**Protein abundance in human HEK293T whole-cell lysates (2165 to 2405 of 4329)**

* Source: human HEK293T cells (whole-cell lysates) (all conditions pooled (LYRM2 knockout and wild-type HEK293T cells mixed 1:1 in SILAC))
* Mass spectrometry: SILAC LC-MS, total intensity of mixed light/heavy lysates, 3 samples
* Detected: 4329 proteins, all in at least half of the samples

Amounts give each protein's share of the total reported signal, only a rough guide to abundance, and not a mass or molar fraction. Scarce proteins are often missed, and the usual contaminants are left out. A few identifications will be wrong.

{"Gene": "PISD", "Accession": "Q9UG56", "Abundance (ppm)": 44, "Seen in": "3/3"}
{"Gene": "PRRC1", "Accession": "Q96M27", "Abundance (ppm)": 44, "Seen in": "3/3"}
{"Gene": "TXNDC9", "Accession": "O14530", "Abundance (ppm)": 44, "Seen in": "3/3"}
{"Gene": "DOCK10", "Accession": "Q96BY6", "Abundance (ppm)": 44, "Seen in": "3/3"}
{"Gene": "MRPS25", "Accession": "P82663", "Abundance (ppm)": 43, "Seen in": "3/3"}
{"Gene": "DHX57", "Accession": "Q6P158", "Abundance (ppm)": 43, "Seen in": "3/3"}
{"Gene": "EXOC1", "Accession": "Q9NV70", "Abundance (ppm)": 43, "Seen in": "3/3"}
{"Gene": "TSG101", "Accession": "Q99816", "Abundance (ppm)": 43, "Seen in": "3/3"}
{"Gene": "CNPY4", "Accession": "Q8N129", "Abundance (ppm)": 43, "Seen in": "3/3"}
{"Gene": "TRMT10A", "Accession": "Q8TBZ6", "Abundance (ppm)": 43, "Seen in": "3/3"}
{"Gene": "NT5DC2", "Accession": "Q9H857", "Abundance (ppm)": 43, "Seen in": "3/3"}
{"Gene": "PAPSS2", "Accession": "O95340", "Abundance (ppm)": 43, "Seen in": "3/3"}
{"Gene": "GADD45GIP1", "Accession": "Q8TAE8", "Abundance (ppm)": 43, "Seen in": "3/3"}
{"Gene": "WASHC2A/WASHC2C", "Accession": "Q641Q2", "Abundance (ppm)": 43, "Seen in": "3/3"}
{"Gene": "ZNF184", "Accession": "Q99676", "Abundance (ppm)": 43, "Seen in": "2/3"}
{"Gene": "CDC42EP1", "Accession": "Q00587", "Abundance (ppm)": 43, "Seen in": "3/3"}
{"Gene": "ABI1", "Accession": "Q8IZP0", "Abundance (ppm)": 43, "Seen in": "3/3"}
{"Gene": "SRBD1", "Accession": "Q8N5C6", "Abundance (ppm)": 43, "Seen in": "3/3"}
{"Gene": "GNE", "Accession": "Q9Y223", "Abundance (ppm)": 43, "Seen in": "3/3"}
{"Gene": "PATL1", "Accession": "Q86TB9", "Abundance (ppm)": 43, "Seen in": "3/3"}
{"Gene": "PPP4C", "Accession": "P60510", "Abundance (ppm)": 43, "Seen in": "3/3"}
{"Gene": "UBE2E1/UBE2E2/UBE2E3", "Accession": "P51965", "Abundance (ppm)": 43, "Seen in": "3/3"}
{"Gene": "NCSTN", "Accession": "Q92542", "Abundance (ppm)": 43, "Seen in": "3/3"}
{"Gene": "MRPL43", "Accession": "Q8N983", "Abundance (ppm)": 43, "Seen in": "3/3"}
{"Gene": "TEX264", "Accession": "Q9Y6I9", "Abundance (ppm)": 43, "Seen in": "3/3"}
{"Gene": "ABRACL", "Accession": "Q9P1F3", "Abundance (ppm)": 43, "Seen in": "3/3"}
{"Gene": "RACGAP1", "Accession": "Q9H0H5", "Abundance (ppm)": 43, "Seen in": "3/3"}
{"Gene": "NUDCD1", "Accession": "Q96RS6", "Abundance (ppm)": 42, "Seen in": "3/3"}
{"Gene": "CBX1", "Accession": "P83916", "Abundance (ppm)": 42, "Seen in": "3/3"}
{"Gene": "TERF2", "Accession": "Q15554", "Abundance (ppm)": 42, "Seen in": "3/3"}
{"Gene": "LUC7L", "Accession": "Q9NQ29", "Abundance (ppm)": 42, "Seen in": "3/3"}
{"Gene": "FDXR", "Accession": "P22570", "Abundance (ppm)": 42, "Seen in": "3/3"}
{"Gene": "NIT2", "Accession": "Q9NQR4", "Abundance (ppm)": 42, "Seen in": "3/3"}
{"Gene": "ZBTB2", "Accession": "Q8N680", "Abundance (ppm)": 42, "Seen in": "2/3"}
{"Gene": "PI4KB", "Accession": "Q9UBF8", "Abundance (ppm)": 42, "Seen in": "3/3"}
{"Gene": "COX7A2", "Accession": "P14406", "Abundance (ppm)": 42, "Seen in": "3/3"}
{"Gene": "METTL13", "Accession": "Q8N6R0", "Abundance (ppm)": 42, "Seen in": "3/3"}
{"Gene": "MRPS16", "Accession": "Q9Y3D3", "Abundance (ppm)": 42, "Seen in": "3/3"}
{"Gene": "SH3BGRL3", "Accession": "Q9H299", "Abundance (ppm)": 42, "Seen in": "3/3"}
{"Gene": "CYTH2/CYTH1/CYTH3", "Accession": "Q99418", "Abundance (ppm)": 41, "Seen in": "3/3"}
{"Gene": "LIG3", "Accession": "P49916", "Abundance (ppm)": 41, "Seen in": "3/3"}
{"Gene": "EXOSC1", "Accession": "Q9Y3B2", "Abundance (ppm)": 41, "Seen in": "3/3"}
{"Gene": "CWF19L1", "Accession": "Q69YN2", "Abundance (ppm)": 41, "Seen in": "3/3"}
{"Gene": "MCFD2", "Accession": "Q8NI22", "Abundance (ppm)": 41, "Seen in": "3/3"}
{"Gene": "SAR1B", "Accession": "Q9Y6B6", "Abundance (ppm)": 41, "Seen in": "3/3"}
{"Gene": "KIF23", "Accession": "Q02241", "Abundance (ppm)": 41, "Seen in": "3/3"}
{"Gene": "NSD3", "Accession": "Q9BZ95", "Abundance (ppm)": 41, "Seen in": "3/3"}
{"Gene": "EMC7", "Accession": "Q9NPA0", "Abundance (ppm)": 41, "Seen in": "3/3"}
{"Gene": "ANKRD28", "Accession": "O15084", "Abundance (ppm)": 41, "Seen in": "3/3"}
{"Gene": "PHKG2", "Accession": "P15735", "Abundance (ppm)": 41, "Seen in": "3/3"}
{"Gene": "ANKLE2", "Accession": "Q86XL3", "Abundance (ppm)": 41, "Seen in": "3/3"}
{"Gene": "RAC3", "Accession": "P60763", "Abundance (ppm)": 41, "Seen in": "3/3"}
{"Gene": "MAGED1", "Accession": "Q9Y5V3", "Abundance (ppm)": 41, "Seen in": "3/3"}
{"Gene": "DUSP3", "Accession": "P51452", "Abundance (ppm)": 41, "Seen in": "3/3"}
{"Gene": "ORC4", "Accession": "O43929", "Abundance (ppm)": 41, "Seen in": "3/3"}
{"Gene": "RDH11", "Accession": "Q8TC12", "Abundance (ppm)": 41, "Seen in": "3/3"}
{"Gene": "FBXO22", "Accession": "Q8NEZ5", "Abundance (ppm)": 41, "Seen in": "3/3"}
{"Gene": "MLF2", "Accession": "Q15773", "Abundance (ppm)": 41, "Seen in": "3/3"}
{"Gene": "RAD51", "Accession": "Q06609", "Abundance (ppm)": 41, "Seen in": "3/3"}
{"Gene": "APLP2", "Accession": "Q06481", "Abundance (ppm)": 41, "Seen in": "3/3"}
{"Gene": "COQ6", "Accession": "Q9Y2Z9", "Abundance (ppm)": 41, "Seen in": "3/3"}
{"Gene": "CHD1", "Accession": "O14646", "Abundance (ppm)": 41, "Seen in": "3/3"}
{"Gene": "PURA", "Accession": "Q00577", "Abundance (ppm)": 41, "Seen in": "3/3"}
{"Gene": "SCO1", "Accession": "O75880", "Abundance (ppm)": 40, "Seen in": "3/3"}
{"Gene": "CDC73", "Accession": "Q6P1J9", "Abundance (ppm)": 40, "Seen in": "3/3"}
{"Gene": "TLN2", "Accession": "Q9Y4G6", "Abundance (ppm)": 40, "Seen in": "2/3"}
{"Gene": "PREPL", "Accession": "Q4J6C6", "Abundance (ppm)": 40, "Seen in": "3/3"}
{"Gene": "PTPRF", "Accession": "P10586", "Abundance (ppm)": 40, "Seen in": "3/3"}
{"Gene": "DDI2", "Accession": "Q5TDH0", "Abundance (ppm)": 40, "Seen in": "3/3"}
{"Gene": "EIF3J", "Accession": "O75822", "Abundance (ppm)": 40, "Seen in": "3/3"}
{"Gene": "CHD1L", "Accession": "Q86WJ1", "Abundance (ppm)": 40, "Seen in": "3/3"}
{"Gene": "PQBP1", "Accession": "O60828", "Abundance (ppm)": 40, "Seen in": "3/3"}
{"Gene": "CNOT9", "Accession": "Q92600", "Abundance (ppm)": 40, "Seen in": "3/3"}
{"Gene": "NUDT9", "Accession": "Q9BW91", "Abundance (ppm)": 40, "Seen in": "3/3"}
{"Gene": "SLC7A1", "Accession": "P30825", "Abundance (ppm)": 40, "Seen in": "3/3"}
{"Gene": "CD2AP", "Accession": "Q9Y5K6", "Abundance (ppm)": 40, "Seen in": "3/3"}
{"Gene": "KCTD12", "Accession": "Q96CX2", "Abundance (ppm)": 40, "Seen in": "3/3"}
{"Gene": "POLR3A", "Accession": "O14802", "Abundance (ppm)": 40, "Seen in": "3/3"}
{"Gene": "MRPS17", "Accession": "Q9Y2R5", "Abundance (ppm)": 40, "Seen in": "3/3"}
{"Gene": "HEXIM1", "Accession": "O94992", "Abundance (ppm)": 40, "Seen in": "3/3"}
{"Gene": "DCUN1D5", "Accession": "Q9BTE7", "Abundance (ppm)": 39, "Seen in": "3/3"}
{"Gene": "CNN2", "Accession": "Q99439", "Abundance (ppm)": 39, "Seen in": "3/3"}
{"Gene": "CNOT2", "Accession": "Q9NZN8", "Abundance (ppm)": 39, "Seen in": "3/3"}
{"Gene": "CDCA8", "Accession": "Q53HL2", "Abundance (ppm)": 39, "Seen in": "3/3"}
{"Gene": "ZNF598", "Accession": "Q86UK7", "Abundance (ppm)": 39, "Seen in": "3/3"}
{"Gene": "RER1", "Accession": "O15258", "Abundance (ppm)": 39, "Seen in": "3/3"}
{"Gene": "YTHDF3", "Accession": "Q7Z739", "Abundance (ppm)": 39, "Seen in": "3/3"}
{"Gene": "MAGT1", "Accession": "Q9H0U3", "Abundance (ppm)": 39, "Seen in": "3/3"}
{"Gene": "VAMP3", "Accession": "Q15836", "Abundance (ppm)": 39, "Seen in": "3/3"}
{"Gene": "EXOC3", "Accession": "O60645", "Abundance (ppm)": 39, "Seen in": "3/3"}
{"Gene": "PLD3", "Accession": "Q8IV08", "Abundance (ppm)": 39, "Seen in": "3/3"}
{"Gene": "DIAPH3", "Accession": "Q9NSV4", "Abundance (ppm)": 39, "Seen in": "3/3"}
{"Gene": "RNF114", "Accession": "Q9Y508", "Abundance (ppm)": 39, "Seen in": "3/3"}
{"Gene": "SHLD2", "Accession": "Q86V20", "Abundance (ppm)": 39, "Seen in": "3/3"}
{"Gene": "PAWR", "Accession": "Q96IZ0", "Abundance (ppm)": 39, "Seen in": "3/3"}
{"Gene": "BCKDHA", "Accession": "P12694", "Abundance (ppm)": 39, "Seen in": "3/3"}
{"Gene": "RING1", "Accession": "Q06587", "Abundance (ppm)": 39, "Seen in": "3/3"}
{"Gene": "UGCG", "Accession": "Q16739", "Abundance (ppm)": 39, "Seen in": "3/3"}
{"Gene": "SKIC3", "Accession": "Q6PGP7", "Abundance (ppm)": 39, "Seen in": "3/3"}
{"Gene": "TRA2A", "Accession": "Q13595", "Abundance (ppm)": 39, "Seen in": "3/3"}
{"Gene": "THUMPD1", "Accession": "Q9NXG2", "Abundance (ppm)": 39, "Seen in": "3/3"}
{"Gene": "NCOA5", "Accession": "Q9HCD5", "Abundance (ppm)": 39, "Seen in": "3/3"}
{"Gene": "ALDH5A1", "Accession": "P51649", "Abundance (ppm)": 39, "Seen in": "3/3"}
{"Gene": "ISOC2", "Accession": "Q96AB3", "Abundance (ppm)": 39, "Seen in": "3/3"}
{"Gene": "GATAD2A", "Accession": "Q86YP4", "Abundance (ppm)": 39, "Seen in": "3/3"}
{"Gene": "GOLGA2", "Accession": "Q08379", "Abundance (ppm)": 39, "Seen in": "3/3"}
{"Gene": "AKT1S1", "Accession": "Q96B36", "Abundance (ppm)": 39, "Seen in": "3/3"}
{"Gene": "COPS7A", "Accession": "Q9UBW8", "Abundance (ppm)": 39, "Seen in": "3/3"}
{"Gene": "CETN2", "Accession": "P41208", "Abundance (ppm)": 38, "Seen in": "3/3"}
{"Gene": "CKS2", "Accession": "P33552", "Abundance (ppm)": 38, "Seen in": "3/3"}
{"Gene": "GIPC1", "Accession": "O14908", "Abundance (ppm)": 38, "Seen in": "3/3"}
{"Gene": "GABARAPL2", "Accession": "P60520", "Abundance (ppm)": 38, "Seen in": "3/3"}
{"Gene": "POLR2J/POLR2J3/POLR2J2", "Accession": "P52435", "Abundance (ppm)": 38, "Seen in": "3/3"}
{"Gene": "URB1", "Accession": "O60287", "Abundance (ppm)": 38, "Seen in": "3/3"}
{"Gene": "MRPS26", "Accession": "Q9BYN8", "Abundance (ppm)": 38, "Seen in": "3/3"}
{"Gene": "RSU1", "Accession": "Q15404", "Abundance (ppm)": 38, "Seen in": "3/3"}
{"Gene": "NPC2", "Accession": "P61916", "Abundance (ppm)": 38, "Seen in": "3/3"}
{"Gene": "PRCC", "Accession": "Q92733", "Abundance (ppm)": 38, "Seen in": "3/3"}
{"Gene": "LAMTOR3", "Accession": "Q9UHA4", "Abundance (ppm)": 38, "Seen in": "3/3"}
{"Gene": "ASH2L", "Accession": "Q9UBL3", "Abundance (ppm)": 38, "Seen in": "3/3"}
{"Gene": "NUDT15", "Accession": "Q9NV35", "Abundance (ppm)": 38, "Seen in": "3/3"}
{"Gene": "SRSF4", "Accession": "Q08170", "Abundance (ppm)": 38, "Seen in": "3/3"}
{"Gene": "CENPV", "Accession": "Q7Z7K6", "Abundance (ppm)": 38, "Seen in": "3/3"}
{"Gene": "NDUFA12", "Accession": "Q9UI09", "Abundance (ppm)": 37, "Seen in": "3/3"}
{"Gene": "CALD1", "Accession": "Q05682", "Abundance (ppm)": 37, "Seen in": "3/3"}
{"Gene": "PRKCD", "Accession": "Q05655", "Abundance (ppm)": 37, "Seen in": "3/3"}
{"Gene": "CCDC22", "Accession": "O60826", "Abundance (ppm)": 37, "Seen in": "3/3"}
{"Gene": "MAPK14", "Accession": "Q16539", "Abundance (ppm)": 37, "Seen in": "3/3"}
{"Gene": "HLCS", "Accession": "P50747", "Abundance (ppm)": 37, "Seen in": "3/3"}
{"Gene": "UBE2Z", "Accession": "Q9H832", "Abundance (ppm)": 37, "Seen in": "3/3"}
{"Gene": "NHERF1", "Accession": "O14745", "Abundance (ppm)": 37, "Seen in": "3/3"}
{"Gene": "LACTB2", "Accession": "Q53H82", "Abundance (ppm)": 37, "Seen in": "3/3"}
{"Gene": "POGZ", "Accession": "Q7Z3K3", "Abundance (ppm)": 37, "Seen in": "3/3"}
{"Gene": "XRCC1", "Accession": "P18887", "Abundance (ppm)": 37, "Seen in": "3/3"}
{"Gene": "ERLIN2", "Accession": "O94905", "Abundance (ppm)": 37, "Seen in": "3/3"}
{"Gene": "CHAC2", "Accession": "Q8WUX2", "Abundance (ppm)": 37, "Seen in": "3/3"}
{"Gene": "AKT3", "Accession": "Q9Y243", "Abundance (ppm)": 37, "Seen in": "3/3"}
{"Gene": "RIOX2", "Accession": "Q8IUF8", "Abundance (ppm)": 37, "Seen in": "3/3"}
{"Gene": "KIAA1217", "Accession": "Q5T5P2", "Abundance (ppm)": 37, "Seen in": "3/3"}
{"Gene": "TPMT", "Accession": "P51580", "Abundance (ppm)": 37, "Seen in": "3/3"}
{"Gene": "OTUD5", "Accession": "Q96G74", "Abundance (ppm)": 37, "Seen in": "3/3"}
{"Gene": "CWC22", "Accession": "Q9HCG8", "Abundance (ppm)": 36, "Seen in": "3/3"}
{"Gene": "ALKBH5", "Accession": "Q6P6C2", "Abundance (ppm)": 36, "Seen in": "3/3"}
{"Gene": "ZNF703", "Accession": "Q9H7S9", "Abundance (ppm)": 36, "Seen in": "3/3"}
{"Gene": "IRGQ", "Accession": "Q8WZA9", "Abundance (ppm)": 36, "Seen in": "3/3"}
{"Gene": "SUGP2", "Accession": "Q8IX01", "Abundance (ppm)": 36, "Seen in": "3/3"}
{"Gene": "DCP1A", "Accession": "Q9NPI6", "Abundance (ppm)": 36, "Seen in": "3/3"}
{"Gene": "COA3", "Accession": "Q9Y2R0", "Abundance (ppm)": 36, "Seen in": "3/3"}
{"Gene": "STRN4", "Accession": "Q9NRL3", "Abundance (ppm)": 36, "Seen in": "3/3"}
{"Gene": "MRPL11", "Accession": "Q9Y3B7", "Abundance (ppm)": 36, "Seen in": "3/3"}
{"Gene": "HEATR3", "Accession": "Q7Z4Q2", "Abundance (ppm)": 36, "Seen in": "3/3"}
{"Gene": "THUMPD3", "Accession": "Q9BV44", "Abundance (ppm)": 36, "Seen in": "3/3"}
{"Gene": "EMC2", "Accession": "Q15006", "Abundance (ppm)": 36, "Seen in": "3/3"}
{"Gene": "ATP6V1H", "Accession": "Q9UI12", "Abundance (ppm)": 36, "Seen in": "3/3"}
{"Gene": "CHCHD5", "Accession": "Q9BSY4", "Abundance (ppm)": 36, "Seen in": "3/3"}
{"Gene": "PPIL3", "Accession": "Q9H2H8", "Abundance (ppm)": 36, "Seen in": "3/3"}
{"Gene": "TRIM33", "Accession": "Q9UPN9", "Abundance (ppm)": 36, "Seen in": "3/3"}
{"Gene": "SMARCAD1", "Accession": "Q9H4L7", "Abundance (ppm)": 36, "Seen in": "3/3"}
{"Gene": "SYNJ2BP", "Accession": "P57105", "Abundance (ppm)": 36, "Seen in": "3/3"}
{"Gene": "MRPS12", "Accession": "O15235", "Abundance (ppm)": 36, "Seen in": "3/3"}
{"Gene": "AFG2A", "Accession": "Q8NB90", "Abundance (ppm)": 36, "Seen in": "3/3"}
{"Gene": "SNX27", "Accession": "Q96L92", "Abundance (ppm)": 36, "Seen in": "3/3"}
{"Gene": "QDPR", "Accession": "P09417", "Abundance (ppm)": 36, "Seen in": "3/3"}
{"Gene": "RNF40", "Accession": "O75150", "Abundance (ppm)": 36, "Seen in": "3/3"}
{"Gene": "ALDH1L2", "Accession": "Q3SY69", "Abundance (ppm)": 36, "Seen in": "3/3"}
{"Gene": "PARN", "Accession": "O95453", "Abundance (ppm)": 35, "Seen in": "3/3"}
{"Gene": "PRP4K", "Accession": "Q13523", "Abundance (ppm)": 35, "Seen in": "3/3"}
{"Gene": "GID8", "Accession": "Q9NWU2", "Abundance (ppm)": 35, "Seen in": "3/3"}
{"Gene": "GNA13", "Accession": "Q14344", "Abundance (ppm)": 35, "Seen in": "3/3"}
{"Gene": "RBM22", "Accession": "Q9NW64", "Abundance (ppm)": 35, "Seen in": "3/3"}
{"Gene": "TRRAP", "Accession": "Q9Y4A5", "Abundance (ppm)": 35, "Seen in": "3/3"}
{"Gene": "CAMK1", "Accession": "Q14012", "Abundance (ppm)": 35, "Seen in": "3/3"}
{"Gene": "FADD", "Accession": "Q13158", "Abundance (ppm)": 35, "Seen in": "3/3"}
{"Gene": "OTUD6B", "Accession": "Q8N6M0", "Abundance (ppm)": 35, "Seen in": "3/3"}
{"Gene": "POLA1", "Accession": "P09884", "Abundance (ppm)": 35, "Seen in": "3/3"}
{"Gene": "UPF2", "Accession": "Q9HAU5", "Abundance (ppm)": 35, "Seen in": "3/3"}
{"Gene": "ETFDH", "Accession": "Q16134", "Abundance (ppm)": 35, "Seen in": "3/3"}
{"Gene": "PANK4", "Accession": "Q9NVE7", "Abundance (ppm)": 35, "Seen in": "3/3"}
{"Gene": "ALDOC", "Accession": "P09972", "Abundance (ppm)": 35, "Seen in": "3/3"}
{"Gene": "THOC6", "Accession": "Q86W42", "Abundance (ppm)": 35, "Seen in": "3/3"}
{"Gene": "TIMM10", "Accession": "P62072", "Abundance (ppm)": 35, "Seen in": "3/3"}
{"Gene": "FAHD1", "Accession": "Q6P587", "Abundance (ppm)": 35, "Seen in": "3/3"}
{"Gene": "GTF2E2", "Accession": "P29084", "Abundance (ppm)": 35, "Seen in": "3/3"}
{"Gene": "SDAD1", "Accession": "Q9NVU7", "Abundance (ppm)": 35, "Seen in": "3/3"}
{"Gene": "MLEC", "Accession": "Q14165", "Abundance (ppm)": 35, "Seen in": "3/3"}
{"Gene": "OSBPL9", "Accession": "Q96SU4", "Abundance (ppm)": 35, "Seen in": "3/3"}
{"Gene": "NRBP1", "Accession": "Q9UHY1", "Abundance (ppm)": 35, "Seen in": "3/3"}
{"Gene": "MRPS28", "Accession": "Q9Y2Q9", "Abundance (ppm)": 35, "Seen in": "3/3"}
{"Gene": "ACSL4", "Accession": "O60488", "Abundance (ppm)": 35, "Seen in": "3/3"}
{"Gene": "ATRX", "Accession": "P46100", "Abundance (ppm)": 35, "Seen in": "3/3"}
{"Gene": "HTATSF1", "Accession": "O43719", "Abundance (ppm)": 35, "Seen in": "3/3"}
{"Gene": "LPCAT1", "Accession": "Q8NF37", "Abundance (ppm)": 35, "Seen in": "3/3"}
{"Gene": "CCNT1", "Accession": "O60563", "Abundance (ppm)": 35, "Seen in": "3/3"}
{"Gene": "CRK", "Accession": "P46108", "Abundance (ppm)": 35, "Seen in": "3/3"}
{"Gene": "NELFE", "Accession": "P18615", "Abundance (ppm)": 35, "Seen in": "3/3"}
{"Gene": "NCAM1", "Accession": "P13591", "Abundance (ppm)": 35, "Seen in": "3/3"}
{"Gene": "IFT27", "Accession": "Q9BW83", "Abundance (ppm)": 35, "Seen in": "3/3"}
{"Gene": "PEX19", "Accession": "P40855", "Abundance (ppm)": 35, "Seen in": "3/3"}
{"Gene": "MRPS30", "Accession": "Q9NP92", "Abundance (ppm)": 35, "Seen in": "3/3"}
{"Gene": "SRP19", "Accession": "P09132", "Abundance (ppm)": 35, "Seen in": "3/3"}
{"Gene": "NFKB2", "Accession": "Q00653", "Abundance (ppm)": 35, "Seen in": "3/3"}
{"Gene": "SCAF4", "Accession": "O95104", "Abundance (ppm)": 35, "Seen in": "3/3"}
{"Gene": "ALDH1L1", "Accession": "O75891", "Abundance (ppm)": 35, "Seen in": "3/3"}
{"Gene": "GRIPAP1", "Accession": "Q4V328", "Abundance (ppm)": 35, "Seen in": "3/3"}
{"Gene": "DLG3", "Accession": "Q92796", "Abundance (ppm)": 34, "Seen in": "3/3"}
{"Gene": "ACADVL", "Accession": "P49748", "Abundance (ppm)": 34, "Seen in": "3/3"}
{"Gene": "MRRF", "Accession": "Q96E11", "Abundance (ppm)": 34, "Seen in": "3/3"}
{"Gene": "DNPEP", "Accession": "Q9ULA0", "Abundance (ppm)": 34, "Seen in": "3/3"}
{"Gene": "PHF10", "Accession": "Q8WUB8", "Abundance (ppm)": 34, "Seen in": "3/3"}
{"Gene": "VPS28", "Accession": "Q9UK41", "Abundance (ppm)": 34, "Seen in": "3/3"}
{"Gene": "AK3", "Accession": "Q9UIJ7", "Abundance (ppm)": 34, "Seen in": "3/3"}
{"Gene": "PREB", "Accession": "Q9HCU5", "Abundance (ppm)": 34, "Seen in": "3/3"}
{"Gene": "DNAJB6", "Accession": "O75190", "Abundance (ppm)": 34, "Seen in": "3/3"}
{"Gene": "NAPG", "Accession": "Q99747", "Abundance (ppm)": 34, "Seen in": "3/3"}
{"Gene": "SMARCE1", "Accession": "Q969G3", "Abundance (ppm)": 34, "Seen in": "3/3"}
{"Gene": "ACADSB", "Accession": "P45954", "Abundance (ppm)": 34, "Seen in": "3/3"}
{"Gene": "EXOC4", "Accession": "Q96A65", "Abundance (ppm)": 34, "Seen in": "3/3"}
{"Gene": "PDCD10", "Accession": "Q9BUL8", "Abundance (ppm)": 34, "Seen in": "3/3"}
{"Gene": "BAX", "Accession": "Q07812", "Abundance (ppm)": 34, "Seen in": "3/3"}
{"Gene": "ARGLU1", "Accession": "Q9NWB6", "Abundance (ppm)": 34, "Seen in": "3/3"}
{"Gene": "MRPL48", "Accession": "Q96GC5", "Abundance (ppm)": 34, "Seen in": "3/3"}
{"Gene": "NDUFV2", "Accession": "P19404", "Abundance (ppm)": 34, "Seen in": "3/3"}
{"Gene": "MAP1S", "Accession": "Q66K74", "Abundance (ppm)": 34, "Seen in": "3/3"}
{"Gene": "GNL3L", "Accession": "Q9NVN8", "Abundance (ppm)": 34, "Seen in": "3/3"}
{"Gene": "LIMD1", "Accession": "Q9UGP4", "Abundance (ppm)": 34, "Seen in": "3/3"}
{"Gene": "CLPTM1", "Accession": "O96005", "Abundance (ppm)": 34, "Seen in": "3/3"}
{"Gene": "BRCC3", "Accession": "P46736", "Abundance (ppm)": 34, "Seen in": "3/3"}
{"Gene": "DNAJC11", "Accession": "Q9NVH1", "Abundance (ppm)": 34, "Seen in": "3/3"}
{"Gene": "ALKBH3", "Accession": "Q96Q83", "Abundance (ppm)": 34, "Seen in": "3/3"}
{"Gene": "UTP6", "Accession": "Q9NYH9", "Abundance (ppm)": 34, "Seen in": "3/3"}
{"Gene": "UQCR10", "Accession": "Q9UDW1", "Abundance (ppm)": 34, "Seen in": "3/3"}
{"Gene": "MRPS14", "Accession": "O60783", "Abundance (ppm)": 34, "Seen in": "3/3"}
{"Gene": "PRPF38B", "Accession": "Q5VTL8", "Abundance (ppm)": 34, "Seen in": "3/3"}
{"Gene": "EEFSEC", "Accession": "P57772", "Abundance (ppm)": 34, "Seen in": "3/3"}
{"Gene": "SEC23B", "Accession": "Q15437", "Abundance (ppm)": 34, "Seen in": "3/3"}
{"Gene": "FAM98B", "Accession": "Q52LJ0", "Abundance (ppm)": 34, "Seen in": "3/3"}
{"Gene": "DDAH1", "Accession": "O94760", "Abundance (ppm)": 34, "Seen in": "3/3"}
{"Gene": "HGS", "Accession": "O14964", "Abundance (ppm)": 34, "Seen in": "3/3"}
{"Gene": "EXOC7", "Accession": "Q9UPT5", "Abundance (ppm)": 34, "Seen in": "3/3"}
{"Gene": "SAAL1", "Accession": "Q96ER3", "Abundance (ppm)": 33, "Seen in": "3/3"}
{"Gene": "NDUFAF4", "Accession": "Q9P032", "Abundance (ppm)": 33, "Seen in": "3/3"}